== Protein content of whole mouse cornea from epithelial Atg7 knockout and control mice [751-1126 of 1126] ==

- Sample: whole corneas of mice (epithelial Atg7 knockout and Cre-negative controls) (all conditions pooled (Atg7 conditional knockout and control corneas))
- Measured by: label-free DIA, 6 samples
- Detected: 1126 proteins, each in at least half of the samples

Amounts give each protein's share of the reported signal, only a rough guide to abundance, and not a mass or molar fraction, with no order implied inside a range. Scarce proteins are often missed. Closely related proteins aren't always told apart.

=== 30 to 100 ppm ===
- Abce1 – ATP-binding cassette sub-family E member 1 [P61222]
- Abhd12 – Lysophosphatidylserine lipase ABHD12 [Q99LR1]
- Acadl – Long-chain specific acyl-CoA dehydrogenase, mitochondrial [P51174]
- Acadvl – Very long-chain specific acyl-CoA dehydrogenase, mitochondrial [P50544]
- Acot9 – Acyl-coenzyme A thioesterase 9, mitochondrial [Q9R0X4]
- Agpat3 – 1-acyl-sn-glycerol-3-phosphate acyltransferase gamma [Q9D517]
- Ahcyl2 – Putative adenosylhomocysteinase 3 [Q68FL4]
- Ak3 – GTP:AMP phosphotransferase AK3, mitochondrial [Q9WTP7]
- Akr1a1 – Aldo-keto reductase family 1 member A1 [Q9JII6]
- Akr1b8 – Aldose reductase-related protein 2 [P45377]
- Aldh4a1 – Delta-1-pyrroline-5-carboxylate dehydrogenase, mitochondrial [Q8CHT0]
- Aldoc – Fructose-bisphosphate aldolase C [P05063]
- Ap1g1 – AP-1 complex subunit gamma-1 [P22892]
- Apmap – Adipocyte plasma membrane-associated protein [Q9D7N9]
- Arl8b – ADP-ribosylation factor-like protein 8B [Q9CQW2]
- Asl – Argininosuccinate lyase [Q91YI0]
- Atl3 – Atlastin-3 [Q91YH5]
- Atp6v1h – V-type proton ATPase subunit H [Q8BVE3]
- Blvrb – Flavin reductase (NADPH) [Q923D2]
- C8a – Complement component C8 alpha chain [Q8K182]
- C9 – Complement component C9 [P06683]
- Ca2 – Carbonic anhydrase 2 [P00920]
- Cacybp – Calcyclin-binding protein [Q9CXW3]
- Calml3 – Calmodulin-like protein 3 [Q9D6P8]
- Cav1 – Caveolin-1 [P49817]
- Cbr3 – Carbonyl reductase [NADPH] 3 [Q8K354]
- Cbx3 – Chromobox protein homolog 3 [P23198]
- Cd109 – CD109 antigen [Q8R422]
- Cd34 – Hematopoietic progenitor cell antigen CD34 [Q64314]
- Cdv3 – Protein CDV3 [Q4VAA2]
- Chchd3 – MICOS complex subunit Mic19 [Q9CRB9]
- Chl1 – Neural cell adhesion molecule L1-like protein [P70232]
- Chmp2b – Charged multivesicular body protein 2b [Q8BJF9]
- Ckmt2 – Creatine kinase S-type, mitochondrial [Q6P8J7]
- Cmas – N-acylneuraminate cytidylyltransferase [Q99KK2]
- Col6a6 – Collagen alpha-6(VI) chain [Q8C6K9]
- Cops4 – COP9 signalosome complex subunit 4 [O88544]
- Coro7 – Coronin-7 [Q9D2V7]
- Cox4i1 – Cytochrome c oxidase subunit 4 isoform 1, mitochondrial [P19783]
- Cpa3 – Mast cell carboxypeptidase A [P15089]
- Cpne1 – Copine-1 [Q8C166]
- Cpt1a – Carnitine O-palmitoyltransferase 1, liver isoform [P97742]
- Cse1l – Exportin-2 [Q9ERK4]
- Cth – Cystathionine gamma-lyase [Q8VCN5]
- Cul5 – Cullin-5 [Q9D5V5]
- Cyp2s1 – Cytochrome P450 2S1 [Q9DBX6]
- Dctn1 – Dynactin subunit 1 [O08788]
- Decr1 – 2,4-dienoyl-CoA reductase [(3E)-enoyl-CoA-producing], mitochondrial [Q9CQ62]
- Dhcr24 – Delta(24)-sterol reductase [Q8VCH6]
- Dhx15 – ATP-dependent RNA helicase DHX15 [O35286]
- Diaph1 – Protein diaphanous homolog 1 [O08808]
- Dlg1 – Disks large homolog 1 [Q811D0]
- Dnajb11 – DnaJ homolog subfamily B member 11 [Q99KV1]
- Dnm1l – Dynamin-1-like protein [Q8K1M6]
- Dsc3 – Desmocollin-3 [P55850]
- Dync1li2 – Cytoplasmic dynein 1 light intermediate chain 2 [Q6PDL0]
- Echdc1 – Ethylmalonyl-CoA decarboxylase [Q9D9V3]
- Eci1 – Enoyl-CoA delta isomerase 1, mitochondrial [P42125]
- Ehd1 – EH domain-containing protein 1 [Q9WVK4]
- Eif2s3x – Eukaryotic translation initiation factor 2 subunit 3, X-linked [Q9Z0N1]
- Eif3a – Eukaryotic translation initiation factor 3 subunit A [P23116]
- Eif3c – Eukaryotic translation initiation factor 3 subunit C [Q8R1B4]
- Eif3e – Eukaryotic translation initiation factor 3 subunit E [P60229]
- Eif3h – Eukaryotic translation initiation factor 3 subunit H [Q91WK2]
- Eif4a2 – Eukaryotic initiation factor 4A-II [P10630]
- Eif4g2 – Eukaryotic translation initiation factor 4 gamma 2 [Q62448]
- Elavl1 – ELAV-like protein 1 [P70372]
- Ephx2 – Bifunctional epoxide hydrolase 2 [P34914]
- Etf1 – Eukaryotic peptide chain release factor subunit 1 [Q8BWY3]
- Fah – Fumarylacetoacetase [P35505]
- Farsb – Phenylalanine--tRNA ligase beta subunit [Q9WUA2]
- Fbl – rRNA 2'-O-methyltransferase fibrillarin [P35550]
- Fh – Fumarate hydratase, mitochondrial [P97807]
- Fkbp4 – Peptidyl-prolyl cis-trans isomerase FKBP4 [P30416]
- Fkbp9 – Peptidyl-prolyl cis-trans isomerase FKBP9 [Q9Z247]
- Fscn1 – Fascin [Q61553]
- Fundc2 – FUN14 domain-containing protein 2 [Q9D6K8]
- Galnt7 – N-acetylgalactosaminyltransferase 7 [Q80VA0]
- Gc – Vitamin D-binding protein [P21614]
- Gclc – Glutamate--cysteine ligase catalytic subunit [P97494]
- Gk – Glycerol kinase [Q64516]
- Gnas – Guanine nucleotide-binding protein G(s) subunit alpha isoforms short [P63094]
- Gnat1 – Guanine nucleotide-binding protein G(t) subunit alpha-1 [P20612]
- Gpd2 – Glycerol-3-phosphate dehydrogenase, mitochondrial [Q64521]
- Grhpr – Glyoxylate reductase/hydroxypyruvate reductase [Q91Z53]
- Gsr – Glutathione reductase, mitochondrial [P47791]
- Hdgfl3 – Hepatoma-derived growth factor-related protein 3 [Q9JMG7]
- Hnrnpa1 – Heterogeneous nuclear ribonucleoprotein A1 [P49312]
- Hnrnpul1 – Heterogeneous nuclear ribonucleoprotein U-like protein 1 [Q8VDM6]
- Hsd17b2 – Estradiol 17-beta-dehydrogenase 2 [P51658]
- Idh3a – Isocitrate dehydrogenase [NAD] subunit alpha, mitochondrial [Q9D6R2]
- Ipo5 – Importin-5 [Q8BKC5]
- Kars1 – Lysine--tRNA ligase [Q99MN1]
- Khdrbs1 – KH domain-containing, RNA-binding, signal transduction-associated protein 1 [Q60749]
- Khsrp – Far upstream element-binding protein 2 [Q3U0V1]
- Kif21a – Kinesin-like protein KIF21A [Q9QXL2]
- Lars1 – Leucine--tRNA ligase, cytoplasmic [Q8BMJ2]
- Lbr – Delta(14)-sterol reductase LBR [Q3U9G9]
- Lonp1 – Lon protease homolog, mitochondrial [Q8CGK3]
- Ltbp1 – Latent-transforming growth factor beta-binding protein 1 [Q8CG19]
- Mab21l4 – Protein mab-21-like 4 [Q8CEZ4]
- Maoa – Amine oxidase [flavin-containing] A [Q64133]
- Mapre1 – Microtubule-associated protein RP/EB family member 1 [Q61166]
- Mccc1 – Methylcrotonoyl-CoA carboxylase subunit alpha, mitochondrial [Q99MR8]
- Me1 – NADP-dependent malic enzyme [P06801]
- Mecp2 – Methyl-CpG-binding protein 2 [Q9Z2D6]
- Mfge8 – Lactadherin [P21956]
- Mgll – Monoglyceride lipase [O35678]
- Mlec – Malectin [Q6ZQI3]
- Mme – Neprilysin [Q61391]
- Mta2 – Metastasis-associated protein MTA2 [Q9R190]
- Myl12b – Myosin regulatory light chain 12B [Q3THE2]
- Mylk – Myosin light chain kinase, smooth muscle [Q6PDN3]
- Myo1e – Unconventional myosin-Ie [E9Q634]
- Naa15 – N-alpha-acetyltransferase 15, NatA auxiliary subunit [Q80UM3]
- Naca – Nascent polypeptide-associated complex subunit alpha, muscle-specific form [P70670]
- Nap1l4 – Nucleosome assembly protein 1-like 4 [Q78ZA7]
- Nbeal2 – Neurobeachin-like protein 2 [Q6ZQA0]
- Ncstn – Nicastrin [P57716]
- Ndufs1 – NADH-ubiquinone oxidoreductase 75 kDa subunit, mitochondrial [Q91VD9]
- Nectin4 – Nectin-4 [Q8R007]
- Nop56 – Nucleolar protein 56 [Q9D6Z1]
- Nsf – Vesicle-fusing ATPase [P46460]
- Nudc – Nuclear migration protein nudC [O35685]
- Pacsin2 – Protein kinase C and casein kinase substrate in neurons protein 2 [Q9WVE8]
- Pdcd10 – Programmed cell death protein 10 [Q8VE70]
- Pfkm – ATP-dependent 6-phosphofructokinase, muscle type [P47857]
- Pfn1 – Profilin-1 [P62962]
- Phb1 – Prohibitin 1 [P67778]
- Plcb3 – 1-phosphatidylinositol 4,5-bisphosphate phosphodiesterase beta-3 [P51432]
- Plxdc2 – Plexin domain-containing protein 2 [Q9DC11]
- Plxnb2 – Plexin-B2 [B2RXS4]
- Podn – Podocan [Q7TQ62]
- Pof1b – Protein POF1B [Q8K4L4]
- Ppp1r12a – Protein phosphatase 1 regulatory subunit 12A [Q9DBR7]
- Ppp1r13l – RelA-associated inhibitor [Q5I1X5]
- Ppp2r2a – Serine/threonine-protein phosphatase 2A 55 kDa regulatory subunit B alpha isoform [Q6P1F6]
- Ppp3ca – Protein phosphatase 3 catalytic subunit alpha [P63328]
- Prdx3 – Thioredoxin-dependent peroxide reductase, mitochondrial [P20108]
- Prkag1 – 5'-AMP-activated protein kinase subunit gamma-1 [O54950]
- Prkar1a – cAMP-dependent protein kinase type I-alpha regulatory subunit [Q9DBC7]
- Prpf8 – Pre-mRNA-processing-splicing factor 8 [Q99PV0]
- Prpsap2 – Phosphoribosyl pyrophosphate synthase-associated protein 2 [Q8R574]
- Psmb7 – Proteasome subunit beta type-7 [P70195]
- Psmc6 – 26S proteasome regulatory subunit 10B [P62334]
- Psmd1 – 26S proteasome non-ATPase regulatory subunit 1 [Q3TXS7]
- Psmd5 – 26S proteasome non-ATPase regulatory subunit 5 [Q8BJY1]
- Q91V76 – Ester hydrolase C11orf54 homolog
- Q91Z58 – Uncharacterized protein C6orf132 homolog
- Rad23b – UV excision repair protein RAD23 homolog B [P54728]
- Rap2b – Ras-related protein Rap-2b [P61226]
- Rcc2 – Protein RCC2 [Q8BK67]
- Rheb – GTP-binding protein Rheb [Q921J2]
- Rhoa – Transforming protein RhoA [Q9QUI0]
- Rlbp1 – Retinaldehyde-binding protein 1 [Q9Z275]
- Rpl18a – Large ribosomal subunit protein eL20 [P62717]
- Rpl21 – Large ribosomal subunit protein eL21 [O09167]
- Rtcb – RNA-splicing ligase RtcB homolog [Q99LF4]
- Scrib – Protein scribble homolog [Q80U72]
- Sdha – Succinate dehydrogenase [ubiquinone] flavoprotein subunit, mitochondrial [Q8K2B3]
- Sec31a – Protein transport protein Sec31A [Q3UPL0]
- Septin11 – Septin-11 [Q8C1B7]
- Septin8 – Septin-8 [Q8CHH9]
- Septin9 – Septin-9 [Q80UG5]
- Serping1 – Plasma protease C1 inhibitor [P97290]
- Sf3b1 – Splicing factor 3B subunit 1 [Q99NB9]
- Sf3b3 – Splicing factor 3B subunit 3 [Q921M3]
- Sgpl1 – Sphingosine-1-phosphate lyase 1 [Q8R0X7]
- Sh3bgrl3 – SH3 domain-binding glutamic acid-rich-like protein 3 [Q91VW3]
- Shmt2 – Serine hydroxymethyltransferase, mitochondrial [Q9CZN7]
- Slc25a13 – Electrogenic aspartate/glutamate antiporter SLC25A13, mitochondrial [Q9QXX4]
- Slc3a2 – Amino acid transporter heavy chain SLC3A2 [P10852]
- Slc44a2 – Choline transporter-like protein 2 [Q8BY89]
- Smc3 – Structural maintenance of chromosomes protein 3 [Q9CW03]
- Snrnp200 – U5 small nuclear ribonucleoprotein 200 kDa helicase [Q6P4T2]
- Snrnp70 – U1 small nuclear ribonucleoprotein 70 kDa [Q62376]
- Snx1 – Sorting nexin-1 [Q9WV80]
- Snx12 – Sorting nexin-12 [O70493]
- Snx6 – Sorting nexin-6 [Q6P8X1]
- Sod1 – Superoxide dismutase [Cu-Zn] [P08228]
- Spcs2 – Signal peptidase complex subunit 2 [Q9CYN2]
- Srm – Spermidine synthase [Q64674]
- Srrt – Serrate RNA effector molecule homolog [Q99MR6]
- Steap3 – Metalloreductase STEAP3 [Q8CI59]
- Stx12 – Syntaxin-12 [Q9ER00]
- Sytl1 – Synaptotagmin-like protein 1 [Q99N80]
- Tbcb – Tubulin-folding cofactor B [Q9D1E6]
- Tcea1 – Transcription elongation factor A protein 1 [P10711]
- Tgm1 – Protein-glutamine gamma-glutamyltransferase K [Q9JLF6]
- Thbs2 – Thrombospondin-2 [Q03350]
- Tm9sf2 – Transmembrane 9 superfamily member 2 [P58021]
- Tm9sf4 – Transmembrane 9 superfamily member 4 [Q8BH24]
- Top1 – DNA topoisomerase 1 [Q04750]
- Trim25 – E3 ubiquitin/ISG15 ligase TRIM25 [Q61510]
- Tsn – Translin [Q62348]
- Txndc17 – Thioredoxin domain-containing protein 17 [Q9CQM5]
- Uaca – Uveal autoantigen with coiled-coil domains and ankyrin repeats [Q8CGB3]
- Ufl1 – E3 UFM1-protein ligase 1 [Q8CCJ3]
- Uggt1 – UDP-glucose:glycoprotein glucosyltransferase 1 [Q6P5E4]
- Ugp2 – UTP--glucose-1-phosphate uridylyltransferase [Q91ZJ5]
- Upf1 – Regulator of nonsense transcripts 1 [Q9EPU0]
- Usp14 – Ubiquitin carboxyl-terminal hydrolase 14 [Q9JMA1]
- Usp4 – Ubiquitin carboxyl-terminal hydrolase 4 [P35123]
- Wfs1 – Wolframin [P56695]
- Ykt6 – Synaptobrevin homolog YKT6 [Q9CQW1]
- Zmpste24 – CAAX prenyl protease 1 homolog [Q80W54]

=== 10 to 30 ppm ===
- Aacs – Acetoacetyl-CoA synthetase [Q9D2R0]
- Abcc4 – ATP-binding cassette sub-family C member 4 [E9Q236]
- Acad8 – Isobutyryl-CoA dehydrogenase, mitochondrial [Q9D7B6]
- Actr2 – Actin-related protein 2 [P61161]
- Add1 – Alpha-adducin [Q9QYC0]
- Afdn – Afadin [Q9QZQ1]
- Afg3l2 – Mitochondrial inner membrane m-AAA protease component AFG3L2 [Q8JZQ2]
- Agrn – Agrin [A2ASQ1]
- Ahsa1 – Activator of 90 kDa heat shock protein ATPase homolog 1 [Q8BK64]
- Aifm1 – Apoptosis-inducing factor 1, mitochondrial [Q9Z0X1]
- Aldh1l1 – Cytosolic 10-formyltetrahydrofolate dehydrogenase [Q8R0Y6]
- Atp2b1 – Plasma membrane calcium-transporting ATPase 1 [G5E829]
- Atp5pd – ATP synthase peripheral stalk subunit d, mitochondrial [Q9DCX2]
- Atp6v1e1 – V-type proton ATPase subunit E 1 [P50518]
- Bcap29 – B-cell receptor-associated protein 29 [Q61334]
- Bpnt1 – 3'(2'),5'-bisphosphate nucleotidase 1 [Q9Z0S1]
- C5 – Complement C5 [P06684]
- Cab39 – Calcium-binding protein 39 [Q06138]
- Camk1d – Calcium/calmodulin-dependent protein kinase type 1D [Q8BW96]
- Capn5 – Calpain-5 [O08688]
- Ccar1 – Cell division cycle and apoptosis regulator protein 1 [Q8CH18]
- Cds2 – Phosphatidate cytidylyltransferase 2 [Q99L43]
- Colgalt1 – Procollagen galactosyltransferase 1 [Q8K297]
- Cops2 – COP9 signalosome complex subunit 2 [P61202]
- Cops3 – COP9 signalosome complex subunit 3 [O88543]
- Cpxm2 – Inactive carboxypeptidase-like protein X2 [Q9D2L5]
- Cryba1 – Beta-crystallin A1 [P02525]
- Cul3 – Cullin-3 [Q9JLV5]
- Dcps – m7GpppX diphosphatase [Q9DAR7]
- Ddx17 – Probable ATP-dependent RNA helicase DDX17 [Q501J6]
- Dhrs1 – Dehydrogenase/reductase SDR family member 1 [Q99L04]
- Dnaja2 – DnaJ homolog subfamily A member 2 [Q9QYJ0]
- Dpp4 – Dipeptidyl peptidase 4 [P28843]
- Dsg2 – Desmoglein-2 [O55111]
- Dync1li1 – Cytoplasmic dynein 1 light intermediate chain 1 [Q8R1Q8]
- Ecpas – Proteasome adapter and scaffold protein ECM29 [Q6PDI5]
- Eef1a2 – Elongation factor 1-alpha 2 [P62631]
- Eogt – EGF domain-specific O-linked N-acetylglucosamine transferase [Q8BYW9]
- Erap1 – Endoplasmic reticulum aminopeptidase 1 [Q9EQH2]
- Erp29 – Endoplasmic reticulum resident protein 29 [P57759]
- Esyt1 – Extended synaptotagmin-1 [Q3U7R1]
- FAM120A – Constitutive coactivator of PPAR-gamma-like protein 1 [Q6A0A9]
- Fkbp3 – Peptidyl-prolyl cis-trans isomerase FKBP3 [Q62446]
- Flnc – Filamin-C [Q8VHX6]
- Galk1 – Galactokinase [Q9R0N0]
- Gbe1 – 1,4-alpha-glucan-branching enzyme [Q9D6Y9]
- Gldc – Glycine dehydrogenase (decarboxylating), mitochondrial [Q91W43]
- Glo1 – Lactoylglutathione lyase [Q9CPU0]
- Glod4 – Glyoxalase domain-containing protein 4 [Q9CPV4]
- H2-L/H2-D1 – H-2 class I histocompatibility antigen, alpha chain [P01896]
- Hagh – Hydroxyacylglutathione hydrolase, mitochondrial [Q99KB8]
- Hexb – Beta-hexosaminidase subunit beta [P20060]
- Hibch – 3-hydroxyisobutyryl-CoA hydrolase, mitochondrial [Q8QZS1]
- Hnrnpd – Heterogeneous nuclear ribonucleoprotein D0 [Q60668]
- Hsd17b10 – 3-hydroxyacyl-CoA dehydrogenase type-2 [O08756]
- Hsd17b11 – Estradiol 17-beta-dehydrogenase 11 [Q9EQ06]
- Hsdl2 – Hydroxysteroid dehydrogenase-like protein 2 [Q2TPA8]
- Hspe1 – 10 kDa heat shock protein, mitochondrial [Q64433]
- Hsph1 – Heat shock protein 105 kDa [Q61699]
- Iars2 – Isoleucine--tRNA ligase, mitochondrial [Q8BIJ6]
- Isyna1 – Inositol-3-phosphate synthase 1 [Q9JHU9]
- Itga3 – Integrin alpha-3 [Q62470]
- Itgav – Integrin alpha-V [P43406]
- Itpr3 – Inositol 1,4,5-trisphosphate-gated calcium channel ITPR3 [P70227]
- Krt7 – Keratin, type II cytoskeletal 7 [Q9DCV7]
- Krt8 – Keratin, type II cytoskeletal 8 [P11679]
- Ktn1 – Kinectin [Q61595]
- Larp1 – La-related protein 1 [Q6ZQ58]
- Map2k3 – Dual specificity mitogen-activated protein kinase kinase 3 [O09110]
- Mapk14 – Mitogen-activated protein kinase 14 [P47811]
- Marcks – Myristoylated alanine-rich C-kinase substrate [P26645]
- Mat2a – S-adenosylmethionine synthase isoform type-2 [Q3THS6]
- Matr3 – Matrin-3 [Q8K310]
- Mtap – S-methyl-5'-thioadenosine phosphorylase [Q9CQ65]
- Mybbp1a – Myb-binding protein 1A [Q7TPV4]
- Myh10 – Myosin-10 [Q61879]
- Myo1d – Unconventional myosin-Id [Q5SYD0]
- Myof – Myoferlin [Q69ZN7]
- Ndufs3 – NADH dehydrogenase [ubiquinone] iron-sulfur protein 3, mitochondrial [Q9DCT2]
- Ndufv1 – NADH dehydrogenase [ubiquinone] flavoprotein 1, mitochondrial [Q91YT0]
- Necap2 – Adaptin ear-binding coat-associated protein 2 [Q9D1J1]
- Nefl – Neurofilament light polypeptide [P08551]
- Nherf1 – Na(+)/H(+) exchange regulatory cofactor NHE-RF1 [P70441]
- Nipsnap2 – Protein NipSnap homolog 2 [O55126]
- Oplah – 5-oxoprolinase [Q8K010]
- Osbp – Oxysterol-binding protein 1 [Q3B7Z2]
- Pals2 – Protein PALS2 [Q9JLB0]
- Pard6b/Pard6g/Pard6a – Partitioning defective 6 homolog beta [Q9JK83]
- Pcca – Propionyl-CoA carboxylase alpha chain, mitochondrial [Q91ZA3]
- Pcyt1a – Choline-phosphate cytidylyltransferase A [P49586]
- Pepd – Xaa-Pro dipeptidase [Q11136]
- Plod1 – Procollagen-lysine,2-oxoglutarate 5-dioxygenase 1 [Q9R0E2]
- Prpf19 – Pre-mRNA-processing factor 19 [Q99KP6]
- Prxl2a – Peroxiredoxin-like 2A [Q9CYH2]
- Psmb2 – Proteasome subunit beta type-2 [Q9R1P3]
- Ptgfrn – Prostaglandin F2 receptor negative regulator [Q9WV91]
- Ptk7 – Inactive tyrosine-protein kinase 7 [Q8BKG3]
- Ptpa – Serine/threonine-protein phosphatase 2A activator [P58389]
- Ptpn1 – Tyrosine-protein phosphatase non-receptor type 1 [P35821]
- Purb – Transcriptional regulator protein Pur-beta [O35295]
- Rab11fip1 – Rab11 family-interacting protein 1 [Q9D620]
- Rcn1 – Reticulocalbin-1 [Q05186]
- Rock2 – Rho-associated protein kinase 2 [P70336]
- Rpl10 – Large ribosomal subunit protein uL16 [Q6ZWV3]
- Rragd – Ras-related GTP-binding protein D [Q7TT45]
- Ruvbl1 – RuvB-like 1 [P60122]
- Samm50 – Sorting and assembly machinery component 50 homolog [Q8BGH2]
- Sdhb – Succinate dehydrogenase [ubiquinone] iron-sulfur subunit, mitochondrial [Q9CQA3]
- Sec62 – Translocation protein SEC62 [Q8BU14]
- Serpinb1a – Leukocyte elastase inhibitor A [Q9D154]
- Sh3glb1 – Endophilin-B1 [Q9JK48]
- Slc12a2 – Solute carrier family 12 member 2 [P55012]
- Smc1a – Structural maintenance of chromosomes protein 1A [Q9CU62]
- Sntb2 – Beta-2-syntrophin [Q61235]
- Sorbs2 – Sorbin and SH3 domain-containing protein 2 [Q3UTJ2]
- Sorl1 – Sortilin-related receptor [O88307]
- Srsf3 – Serine/arginine-rich splicing factor 3 [P84104]
- Ssr4 – Translocon-associated protein subunit delta [Q62186]
- Stat3 – Signal transducer and activator of transcription 3 [P42227]
- Stxbp1 – Syntaxin-binding protein 1 [O08599]
- Suclg2 – Succinate--CoA ligase [GDP-forming] subunit beta, mitochondrial [Q9Z2I8]
- Tagln – Transgelin [P37804]
- Tjp1 – Tight junction protein 1 [P39447]
- Tnn – Tenascin-N [Q80Z71]
- Tnpo1 – Transportin-1 [Q8BFY9]
- Top2b – DNA topoisomerase 2-beta [Q64511]
- Tpp2 – Tripeptidyl-peptidase 2 [Q64514]
- Tpt1 – Translationally-controlled tumor protein [P63028]
- Trap1 – Heat shock protein 75 kDa, mitochondrial [Q9CQN1]
- Ttll12 – Tubulin--tyrosine ligase-like protein 12 [Q3UDE2]
- Tubb3 – Tubulin beta-3 chain [Q9ERD7]
- Txndc5 – Thioredoxin domain-containing protein 5 [Q91W90]
- U2af2 – Splicing factor U2AF 65 kDa subunit [P26369]
- Ube3a – Ubiquitin-protein ligase E3A [O08759]
- Unc45a – Protein unc-45 homolog A [Q99KD5]
- Wasf2 – Actin-binding protein WASF2 [Q8BH43]
- Xdh – Xanthine dehydrogenase/oxidase [Q00519]
- Xpnpep1 – Xaa-Pro aminopeptidase 1 [Q6P1B1]
- Xpo1 – Exportin-1 [Q6P5F9]
- Yars1 – Tyrosine--tRNA ligase, cytoplasmic [Q91WQ3]

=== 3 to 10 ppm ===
- Acaca – Acetyl-CoA carboxylase 1 [Q5SWU9]
- Ap1m2 – AP-1 complex subunit mu-2 [Q9WVP1]
- Ap3b1 – AP-3 complex subunit beta-1 [Q9Z1T1]
- Basp1 – Brain acid soluble protein 1 [Q91XV3]
- Blvra – Biliverdin reductase A [Q9CY64]
- Ccar2 – Cell cycle and apoptosis regulator protein 2 [Q8VDP4]
- Dbt – Lipoamide acyltransferase component of branched-chain alpha-keto acid dehydrogenase complex, mitochondrial [P53395]
- Dctn3 – Dynactin subunit 3 [Q9Z0Y1]
- Dhrs4 – Dehydrogenase/reductase SDR family member 4 [Q99LB2]
- Dnajc3 – DnaJ homolog subfamily C member 3 [Q91YW3]
- Etfdh – Electron transfer flavoprotein-ubiquinone oxidoreductase, mitochondrial [Q921G7]
- H6pd – GDH/6PGL endoplasmic bifunctional protein [Q8CFX1]
- Ilf2 – Interleukin enhancer-binding factor 2 [Q9CXY6]
- Impa2 – Inositol monophosphatase 2 [Q91UZ5]
- Lamc2 – Laminin subunit gamma-2 [Q61092]
- Nars1 – Asparagine--tRNA ligase, cytoplasmic [Q8BP47]
- Pfas – Phosphoribosylformylglycinamidine synthase [Q5SUR0]
- Pir – Pirin [Q9D711]
- Ranbp2 – E3 SUMO-protein ligase RanBP2 [Q9ERU9]
- Rps17 – Small ribosomal subunit protein eS17 [P63276]
- Scrn1 – Secernin-1 [Q9CZC8]
- Slc4a4 – Electrogenic sodium bicarbonate cotransporter 1 [O88343]
- Sntb1 – Beta-1-syntrophin [Q99L88]
- Sod2 – Superoxide dismutase [Mn], mitochondrial [P09671]
- Stim1 – Stromal interaction molecule 1 [P70302]
- Uap1l1 – UDP-N-acetylhexosamine pyrophosphorylase-like protein 1 [Q3TW96]
- Ubr4 – E3 ubiquitin-protein ligase UBR4 [A2AN08]
- Vit – Vitrin [Q8VHI5]
- Vps4b – Vacuolar protein sorting-associated protein 4B [P46467]

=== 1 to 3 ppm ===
- Arl3 – ADP-ribosylation factor-like protein 3 [Q9WUL7]